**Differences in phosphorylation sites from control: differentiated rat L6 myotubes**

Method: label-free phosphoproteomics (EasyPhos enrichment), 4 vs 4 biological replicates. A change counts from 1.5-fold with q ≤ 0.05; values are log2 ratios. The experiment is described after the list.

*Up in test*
Gene,Site,Protein id,Log2 fold change
Plec,S4393,P30427,+3.3
Ubap2l,S859,A0A0G2JYC6,+2.8
Slc12a2,S73,E9PTX9,+2.8
Snx16,S298,P57769,+2.6
Snx17,S440,Q6AYS6,+2.5
Snx17,S437,Q6AYS6,+2.5
Arhgap35,S773,P81128,+2.4
Golga4,S121,Q5U4E6,+2.3
Golga4,S124,Q5U4E6,+2.3
Arhgap35,S770,P81128,+2.3
Ehbp1l1,S1363,A0A0G2K6R8,+2.0
Stim1,S257,P84903,+2.0
Ubp1,S51 and/or S54,D4A030,+2.0
Ostm1,S329,Q4QQU9,+1.9
Cacnb1,S190,P54283,+1.9
Osbpl11,S21,B5DF74,+1.9
Tns1,S985,F1LN42,+1.8
Tns1,S982,F1LN42,+1.8
Rab11fip5,S139,A0A0G2K1W1,+1.8
Bltp3b,S952,M0R8V0,+1.8
Srrm2,S220,A0A0G2K2M9,+1.7
Tns1,S971,F1LN42,+1.7
AABR07034438.1,S206,D3ZCR9,+1.7
Gab2,T284,Q9EQH1,+1.6
Srgap1,S413,F1M287,+1.6
Trak1,S202,D4ACC5,+1.6
Map4k4,S961,A0A0G2K7W4,+1.6
Vipas39,S122,Q5PQN6,+1.5
Carhsp1,T50,Q9WU49,+1.5
AABR07034438.1,S214,D3ZCR9,+1.4
Map4k4,S964,A0A0G2K7W4,+1.4
Trak1,S199,D4ACC5,+1.4
Pnpla2,S422,P0C548,+1.4
Kcnq5,S562,F1LSD6,+1.4
Coro7,S462,O35828,+1.4
Gphn,S337,Q03555,+1.4
Tomm20,S135,Q62760,+1.3
Coro7,S459,O35828,+1.3
Flrt2,S651,D3ZTV3,+1.3
Tom1,S405,Q5XI21,+1.3
Slc2a13,S44 and/or S47,Q921A2,+1.3
Tomm20,S138,Q62760,+1.2
Vipas39,S119,Q5PQN6,+1.1
Slc4a7,S407,Q9R1N3,+1.0
Slc9a1,S606,P26431,+1.0
Slc9a1,S609,P26431,+1.0

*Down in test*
Gene,Residue,Accession,Log2 fold change
Srrm2,S868,A0A0G2K2M9,-5.7
Snx29,S447 and/or S452,D3ZMN5,-3.8
Tmpo,S166,Q62733,-2.6
Eef2k,S73,P70531,-1.5
Eef2k,S70,P70531,-1.5
Maf1,S75,Q5XIH0,-1.1
Fhip1b,S530,Q66H54,-1.1
Asb3,S93,A0A0G2KA67,-1.0
Fhip1b,S543,Q66H54,-1.0

The comparison: berberine vs untreated. Rat L6 myoblasts were differentiated into myotubes and exposed to berberine, one of several small molecules screened as mimics of exercise signalling in muscle. Berberine is a plant alkaloid that inhibits mitochondrial complex I, which lowers cellular energy charge and activates AMP-activated protein kinase (AMPK). Phosphopeptides were enriched from whole-cell lysates and quantified by label-free mass spectrometry against untreated myotubes.

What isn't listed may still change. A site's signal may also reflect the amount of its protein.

Many of the largest increases fall on trafficking and membrane proteins, including sorting nexins 16 and 17, golgin A4, Rho GTPase-activating protein 35 and the NKCC1 cotransporter (Slc12a2 S73). Phosphorylation of eEF2 kinase at S70 and S73 and of the RNA polymerase III repressor MAF1 at S75 was lower.